SYNM (Synemin), Homo sapiens (entries 1 to 277 of 555)

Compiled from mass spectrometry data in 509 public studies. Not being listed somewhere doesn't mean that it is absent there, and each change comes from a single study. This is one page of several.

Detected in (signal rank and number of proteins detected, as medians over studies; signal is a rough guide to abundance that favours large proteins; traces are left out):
* ReN-derived astrocytes — rank 23 of 2300 (1 study)
* thyroid — rank 26 of 1900 (1 study)
* umbilical artery — rank 23 of 500 (1 study)
* lymph node — rank 48 of 2000 (1 study)
* colon submucosa/wall — rank 71 of 3000 (1 study)
* iPSC-derived astrocytes (Homo sapiens with JC polyomavirus) — rank 130 of 7600 (1 study)
* prostate — rank 88 of 2500 (5 studies, 27 to 4100)
* left atrial appendage — rank 91 of 2200 (1 study)
* astrocytes (Homo sapiens with Human immunodeficiency virus 1 with Severe acute respiratory syndrome coronavirus 2) — rank 180 of 5600 (1 study)
* MD55A3 cells — rank 220 of 7700 (1 study)
* astrocytes (Homo sapiens with Severe acute respiratory syndrome coronavirus 2) — rank 190 of 5600 (1 study)
* type 2 skeletal muscle fibers — rank 140 of 1900 (1 study)
* skeletal muscle fibers — rank 160 of 2200 (7 studies, 76 to 190)
* appendix — rank 160 of 2000 (1 study)
* seminal vesicle — rank 160 of 1800 (1 study)
* synovial membrane — rank 320 of 7000 (1 study)
* neural retina — rank 110 of 810 (1 study)
* epiretinal membrane — rank 130 of 1200 (1 study)
* iPSC-derived retinal pigment epithelium — rank 340 of 7600 (1 study)
* iris — rank 210 of 2800 (1 study)
* type 1 skeletal muscle fibers — rank 180 of 1900 (1 study)
* colon — rank 260 of 3500 (6 studies, 48 to 1300)
* differentiated neurons — rank 250 of 3200 (1 study)
* midbrain organoids — rank 360 of 6300 (1 study)
* interventricular septum — rank 360 of 5400 (1 study)
* skeletal muscle — rank 230 of 2100 (17 studies, middle half 140 to 270)
* RCC4 cells — rank 400 of 6300 (1 study)
* dermal microvascular endothelial cells — rank 420 of 6500 (1 study)
* PANC-1 and stellate cell co-culture — rank 250 of 2200 (1 study)
* Burkitt lymphoma tumor — rank 380 of 4900 (1 study)
* myocardium — rank 290 of 2800 (1 study)
* H460 cells — rank 310 of 3000 (1 study)
* uterosacral ligament — rank 170 of 870 (1 study)
* soleus muscle — rank 400 of 4700 (2 studies, 250 to 540)
* cartilage chondrocytes — rank 330 of 3100 (1 study)
* U251 cells — rank 440 of 5400 (3 studies, 120 to 2200)
* DKFZ-BT40 cells — rank 470 of 5600 (1 study)
* visceral adipose tissue — rank 300 of 2400 (2 studies, 220 to 390)
* inner limiting membrane — rank 170 of 670 (1 study)
* right atrium — rank 480 of 5200 (2 studies, 280 to 670)
* intestine — rank 310 of 2200 (1 study)
* muscle-tendon tissue — rank 370 of 3000 (1 study)
* MDA-MB-435 cells — rank 310 of 2000 (1 study)
* femoral artery — rank 420 of 3600 (1 study)
* left ventricle myocardium — rank 300 of 1800 (2 studies, 190 to 400)
* tumor pericytes — rank 530 of 5600 (1 study)
* glioblastoma tumor — rank 410 of 3100 (1 study)
* outer foreskin — rank 180 of 600 (1 study)
* BT-549 cells — rank 620 of 7000 (3 studies, 580 to 2000)
* left ventricle — rank 520 of 5000 (5 studies, 260 to 940)
* GSC456 glioblastoma stem cells — rank 620 of 7000 (1 study)
* differentiated neural progenitor cells — rank 580 of 5900 (1 study)
* left atrium — rank 550 of 5300 (1 study)
* trigeminal ganglion — rank 360 of 2300 (1 study)
* iPSC-derived astrocytes — rank 630 of 6800 (4 studies, 130 to 1400)
* OV231 cells — rank 660 of 7200 (1 study)
* heart left ventricle — rank 440 of 3100 (5 studies, 160 to 740)
* DKFZ-BT66 cells — rank 600 of 5700 (1 study)
* urinary bladder — rank 440 of 3100 (2 studies, 99 to 780)
* heart — rank 430 of 2400 (6 studies, 210 to 820)
* fibroblasts (Homo sapiens with Murine respirovirus) — rank 760 of 7300 (1 study)
* Hs 578T cells — rank 670 of 5600 (2 studies, 500 to 850)
* dermis — rank 430 of 2300 (3 studies, 130 to 1200)
* NCI-H2030 cells — rank 680 of 5600 (2 studies, 440 to 920)
* ileum — rank 540 of 3500 (1 study)
* infrarenal aorta — rank 460 of 2300 (1 study)
* meninges — rank 550 of 3100 (1 study)
* LN-229 cells — rank 440 of 2000 (2 studies, 290 to 590)
* lymph node perfusate — rank 380 of 1500 (1 study)
* breast — rank 520 of 2600 (5 studies, 160 to 1600)
* A-498 cells — rank 880 of 7400 (1 study)
* CHP-212 cells — rank 450 of 1900 (1 study)
* LGG275 astrocytoma cells — rank 750 of 5300 (1 study)
* coronary artery — rank 310 of 880 (1 study)
* colorectal tumor — rank 710 of 4700 (4 studies, 410 to 2600)
* MEL202 R625G-DEG cells — rank 920 of 7900 (1 study)
* skin — rank 610 of 3400 (9 studies, middle half 440 to 1100)
* skeletal muscle interstitial fluid — rank 200 of 380 (1 study)
* endothelial colony forming cells — rank 980 of 8300 (1 study)
* retina — rank 690 of 4100 (2 studies, 560 to 820)
* RPMI-8226 cells — rank 860 of 6200 (2 studies, 800 to 910)
* NB1 cells — rank 1000 of 8300 (2 studies, 140 to 1900)
* retinal pigment epithelium — rank 950 of 7100 (1 study)
* liver endothelial cells — rank 1100 of 8400 (1 study)
* paraganglioma — rank 690 of 3500 (1 study)
* bone marrow mesenchymal stromal cells — rank 900 of 5800 (1 study)
* pancreatic neuroendocrine neoplasm — rank 1000 of 7000 (1 study)
* synovial fibroblasts — rank 770 of 4100 (2 studies, 430 to 1100)
* right atrial appendage — rank 790 of 3900 (1 study)
* fibroblastic foci — rank 660 of 2700 (1 study)
* olfactory bulb — rank 700 of 3000 (2 studies, 660 to 740)
* glioblastoma — rank 730 of 3200 (7 studies, 160 to 3000)
* nasal mucosa — rank 810 of 4000 (1 study)
* articular chondrocytes — rank 1100 of 7200 (1 study)
* pancreatic stroma — rank 970 of 5300 (1 study)
* nucleus pulposus — rank 380 of 830 (1 study)
* cancer-associated fibroblasts — rank 1100 of 6700 (2 studies, 280 to 1900)
* inner foreskin — rank 320 of 580 (1 study)
* tumor — rank 1100 of 6200 (1 study)
* mesenchymal stem cells — rank 1100 of 6900 (2 studies, 800 to 1500)
* OV81.2 cells — rank 1200 of 7200 (1 study)
* blood outgrowth endothelial cells — rank 1300 of 8300 (1 study)
* adipocytes — rank 860 of 3700 (2 studies, 800 to 910)
* neuroepithelial stem cells — rank 800 of 3200 (1 study)
* carotid atherosclerotic plaque — rank 780 of 3000 (2 studies, 380 to 1200)
* cardiac endothelial cells — rank 1300 of 8400 (1 study)
* subcutaneous adipose tissue — rank 810 of 3100 (4 studies, 430 to 1500)
* astrocytes — rank 1000 of 4800 (2 studies, 170 to 1800)
* cerebellar white matter — rank 440 of 890 (1 study)
* mammary gland — rank 460 of 950 (1 study)
* skin tumor — rank 1200 of 6500 (1 study)
* exocrine pancreas parenchyma — rank 1100 of 5900 (1 study)
* LM2 cells — rank 1300 of 7400 (1 study)
* JJN-3 cells — rank 1400 of 8400 (1 study)
* craniopharyngioma — rank 900 of 3600 (1 study)
* medulloblastoma tumor — rank 1400 of 8300 (1 study)
* anus — rank 800 of 2600 (1 study)
* SF188 cells — rank 830 of 2800 (1 study)
* ARPE-19 cells — rank 1300 of 6600 (2 studies, 1000 to 1500)
* thoracic aorta — rank 1300 of 6800 (1 study)
* MFM223 and MDA-MB-231 cells — rank 1300 of 6900 (1 study)
* foreskin fibroblasts — rank 1400 of 7200 (1 study)
* MelJuSo cells — rank 1300 of 6700 (1 study)
* lung endothelial cells — rank 1500 of 8500 (1 study)
* coronary artery smooth muscle cells — rank 1000 of 3800 (1 study)
* HFFF-TERT fibroblasts (Homo sapiens with Human betaherpesvirus 5) — rank 1400 of 7000 (2 studies, 700 to 2100)
* SK-MEL-28 cells — rank 1400 of 7000 (2 studies, 810 to 2000)
* kidney endothelial cells — rank 1600 of 8500 (1 study)
* mural thrombus — rank 710 of 1700 (1 study)
* HFFF2 cells (Homo sapiens with Human betaherpesvirus 5) — rank 1400 of 6800 (1 study)
* GAMG cells — rank 1400 of 7000 (2 studies, 1300 to 1500)
* lung — rank 950 of 3100 (7 studies, 500 to 1900)
* breast lobules — rank 520 of 900 (1 study)
* white matter — rank 1200 of 5200 (2 studies, 620 to 1900)
* high-grade glioma — rank 1000 of 3500 (2 studies, 470 to 1600)
* perirhinal cortex — rank 1200 of 4900 (1 study)
* iPSC-derived neural cells — rank 1600 of 8300 (1 study)
* outer annulus fibrosus — rank 690 of 1500 (1 study)
* prefrontal cortex — rank 1700 of 8500 (1 study)
* valve interstitial cells — rank 1600 of 7600 (1 study)
* brain — rank 1300 of 4900 (4 studies, 5 to 3200)
* NP/inner annulus fibrosus — rank 590 of 990 (1 study)
* kidney tubulointerstitium — rank 1600 of 6800 (1 study)
* SK-OV-3 cells — rank 1200 of 4400 (2 studies, 1100 to 1400)
* mitral valve — rank 820 of 1900 (2 studies, 540 to 1100)
* SNU-423 cells — rank 1600 of 6600 (1 study)
* hCMEC/D3 cells — rank 1400 of 5500 (2 studies, 1100 to 1800)
* pericytes (Homo sapiens with Severe acute respiratory syndrome coronavirus 2) — rank 1600 of 6500 (1 study)
* esophagus — rank 1300 of 4600 (4 studies, 210 to 2000)
* hepatic stellate cells — rank 1600 of 6400 (1 study)
* HFFF-TERT fibroblasts (Homo sapiens with human cytomegalovirus) — rank 1500 of 5800 (1 study)
* brainstem — rank 1300 of 4000 (1 study)
* colon mucosa — rank 1200 of 3700 (4 studies, 70 to 2300)
* pericytes (Homo sapiens with Human immunodeficiency virus 1 with Severe acute respiratory syndrome coronavirus 2) — rank 1600 of 6500 (1 study)
* melanoma tumor — rank 1100 of 2700 (1 study)
* medulloblastoma — rank 1800 of 7700 (2 studies, 1300 to 2300)
* Panc-1 cells — rank 1600 of 6200 (6 studies, 250 to 2900)
* cortical organoids — rank 1500 of 4900 (3 studies, 69 to 1500)
* LPS141 cells — rank 1700 of 6600 (1 study)
* CA1 region of hippocampus — rank 1500 of 5300 (1 study)
* D283 Med cells — rank 2100 of 9600 (1 study)
* A549 cells (Homo sapiens with Influenza A virus) — rank 2000 of 8600 (3 studies, 1600 to 5500)
* 1BR3-hTERT cells — rank 1900 of 7400 (1 study)
* neuroblastoma cells — rank 1300 of 3800 (1 study)
* motor cortex — rank 1200 of 3000 (1 study)
* dermal lymphatic endothelial cells — rank 1500 of 4600 (1 study)
* cultured adipocytes — rank 1700 of 6000 (1 study)
* melanoma — rank 1900 of 7300 (3 studies, 180 to 2800)
* A375 cells — rank 1700 of 6000 (12 studies, middle half 1300 to 2000)
* fibroblasts (Homo sapiens with Human betaherpesvirus 5) — rank 1900 of 6900 (1 study)
* liver sinusoidal endothelial cells — rank 1900 of 6800 (1 study)
* A2780 cells — rank 2000 of 7300 (3 studies, 1500 to 3400)
* brain microvascular endothelial cells — rank 1700 of 4900 (5 studies, 600 to 2600)
* dental pulp stem cells — rank 1600 of 4400 (1 study)
* osteosarcoma cells — rank 2000 of 7100 (1 study)
* TIG-3 cells — rank 2000 of 6700 (1 study)
* adrenal gland — rank 1900 of 6300 (3 studies, 1400 to 2000)
* NLF cells — rank 1500 of 3600 (1 study)
* carotid artery — rank 1100 of 2200 (1 study)
* aortic endothelial cells — rank 1900 of 6100 (2 studies, 1400 to 2400)
* BT12 cells — rank 1200 of 2400 (1 study)
* SK-N-SH cells — rank 1500 of 3300 (1 study)
* A549 cells (Homo sapiens with Human adenovirus C serotype 5) — rank 1900 of 5600 (1 study)
* A549 cells (Homo sapiens with Severe acute respiratory syndrome coronavirus 2) — rank 2000 of 6000 (2 studies, 1600 to 2400)
* cancer cell lines — rank 2100 of 6900 (2 studies, 710 to 3600)
* fibroblasts (Homo sapiens with human cytomegalovirus) — rank 2100 of 6600 (1 study)
* pericytes — rank 2100 of 6500 (1 study)
* Merkel cell carcinoma xenograft tumor (Homo sapiens with Mus musculus) — rank 2700 of 11000 (1 study)
* breast tumor — rank 1800 of 4900 (3 studies, 1800 to 2600)
* SK-N-SH cells (Homo sapiens with West Nile virus) — rank 1500 of 3200 (1 study)
* hippocampus — rank 1700 of 4200 (3 studies, 1500 to 2700)
* BJ-5ta cells — rank 2100 of 6400 (1 study)
* aortic valve — rank 1600 of 3800 (1 study)
* SK-N-SH cells (Homo sapiens with Japanese encephalitis virus) — rank 1500 of 3200 (1 study)
* substantia nigra — rank 1900 of 5200 (1 study)
* SKOV3-IP1 cells — rank 2100 of 6300 (1 study)
* brain endothelial cells — rank 2500 of 8500 (1 study)
* occipital artery — rank 1800 of 4200 (1 study)
* NCI-H1650 cells — rank 1600 of 3300 (1 study)
* colon organoids — rank 2400 of 7500 (1 study)
* HFFF2 cells — rank 2300 of 6700 (1 study)
* medulla oblongata — rank 1500 of 2900 (1 study)
* 451Lu cells — rank 1800 of 4000 (1 study)
* cardiac organoids — rank 2100 of 5200 (2 studies, 1800 to 2300)
* entorhinal cortex — rank 2000 of 4800 (1 study)
* A549 cells (Homo sapiens with Simian adenovirus Y25 with Severe acute respiratory syndrome coronavirus 2) — rank 2300 of 6400 (1 study)
* OVCAR-3 cells — rank 2500 of 7300 (1 study)
* A549 cells — rank 2400 of 6500 (20 studies, middle half 1800 to 3100)
* WM239A cells — rank 2500 of 7200 (1 study)
* skull — rank 1900 of 4200 (2 studies, 900 to 3000)
* Hep3B2.1-7 cells — rank 2400 of 6600 (1 study)
* oral squamous cell carcinoma — rank 2000 of 4600 (1 study)
* A549 cells (Homo sapiens with Influenza B virus) — rank 2200 of 5300 (1 study)
* osteoblasts — rank 2500 of 7100 (1 study)
* BE(2)-C cells — rank 2600 of 7400 (1 study)
* NBL-S cells — rank 1900 of 3900 (1 study)
* HFFF-TERT fibroblasts (Homo sapiens with Vaccinia virus) — rank 2600 of 6900 (2 studies, 1400 to 3700)
* rectal cancer — rank 2000 of 4000 (1 study)
* RD cells — rank 2700 of 7700 (2 studies, 2200 to 3200)
* mesangial cells — rank 2600 of 6800 (1 study)
* HFFF-TERT fibroblasts — rank 2600 of 6900 (2 studies, 1400 to 3900)
* adrenal medulla — rank 1600 of 2400 (1 study)
* bone marrow mesenchymal stem cells — rank 2700 of 7100 (1 study)
* lung microvascular endothelial cells — rank 2200 of 4600 (1 study)
* SK-N-SH cells (Homo sapiens with Severe acute respiratory syndrome coronavirus 2) — rank 2200 of 4600 (1 study)
* lung tumor — rank 2700 of 6800 (2 studies, 2100 to 3300)
* liver — rank 1600 of 2500 (5 studies, 220 to 3600)
* iPSC-derived cortical neurons — rank 2200 of 4600 (1 study)
* induced neurons — rank 3100 of 8700 (2 studies, 1500 to 4700)
* pancreatic tumor — rank 3000 of 8200 (2 studies, 1800 to 4200)
* EA.hy926 cells — rank 2900 of 7900 (2 studies, 2500 to 3400)
* WI-38 cells — rank 1700 of 2500 (1 study)
* 1321N1 cells — rank 3500 of 11000 (1 study)
* HT-1080 cells — rank 3100 of 8900 (1 study)
* transplanted colon organoids — rank 2700 of 6700 (1 study)
* A549-hACE2 cells (Homo sapiens with Severe acute respiratory syndrome coronavirus 2) — rank 2800 of 6700 (1 study)
* A549-hACE2 cells — rank 2800 of 6700 (1 study)
* kidney — rank 2700 of 6400 (1 study)
* iPSC-derived endothelial cells — rank 2800 of 6700 (1 study)
* frontal cortex — rank 2300 of 4100 (3 studies, 540 to 3200)
* COR-L24 cells — rank 3300 of 8500 (1 study)
* cerebral cortex — rank 2700 of 5500 (2 studies, 2600 to 2800)
* MDA-MB-231 cells — rank 2900 of 6400 (13 studies, middle half 1200 to 3100)
* brown adipocytes — rank 2000 of 3100 (1 study)
* H4 cells — rank 2600 of 5100 (1 study)
* hTERT RPE-1 cells — rank 3200 of 7800 (2 studies, 2300 to 4100)
* fibroblasts — rank 3000 of 6800 (5 studies, 240 to 4000)
* cardiac microtissue — rank 2100 of 3300 (1 study)
* T47D cells — rank 2500 of 4800 (1 study)
* jejunal enteroids — rank 3000 of 6700 (1 study)
* temporal artery — rank 2400 of 4200 (1 study)
* KGN cells — rank 2400 of 4100 (3 studies, 1800 to 2700)
* pleura — rank 2800 of 5500 (1 study)
* lentoid bodies — rank 3500 of 8700 (1 study)
* HCT116 cells — rank 3700 of 9900 (2 studies, 2900 to 4600)
* spleen — rank 2100 of 3200 (1 study)
* A549-ACE2 cells — rank 2900 of 6000 (2 studies, 2700 to 3200)
* cerebral organoids — rank 2900 of 5700 (4 studies, 990 to 5000)
* NCI-H929 cells — rank 3500 of 8500 (1 study)
* skin fibroblasts — rank 3100 of 6700 (2 studies, 2800 to 3400)
* H1299 cells — rank 3300 of 7300 (3 studies, 1600 to 3900)
* DAOY cells — rank 3000 of 5900 (2 studies, 2700 to 3300)
* HUVEC — rank 3400 of 7500 (4 studies, 2300 to 5300)
* olfactory mucosa — rank 2300 of 3300 (1 study)
* SK-MEL-2 cells — rank 3200 of 6600 (1 study)
* middle temporal gyrus — rank 2300 of 3200 (1 study)
* iPSC-derived cardiomyocytes — rank 2300 of 3300 (3 studies, 910 to 2400)
* HFF-1 cells (Homo sapiens with Human betaherpesvirus 5) — rank 2800 of 5100 (1 study)
* SH-SY5Y cells — rank 3500 of 7500 (7 studies, 380 to 6100)
* MRC-5 cells (Homo sapiens with Simian adenovirus Y25 with Severe acute respiratory syndrome coronavirus 2) — rank 3100 of 5900 (1 study)
* HMC3 cells — rank 3600 of 8100 (2 studies, 2100 to 5100)
* temporal cortex — rank 2800 of 4800 (2 studies, 2400 to 3200)
* iPSC-derived macrophages — rank 3900 of 9100 (1 study)
* iPSC-derived cardioids — rank 2700 of 4600 (1 study)
* premotor cortex — rank 2500 of 3700 (1 study)
* MIA PaCa-2 cells — rank 3300 of 6500 (4 studies, 2700 to 4500)
* A549-ACE2 cells (Homo sapiens with Severe acute respiratory syndrome coronavirus 2) — rank 3300 of 6000 (2 studies, 3100 to 3500)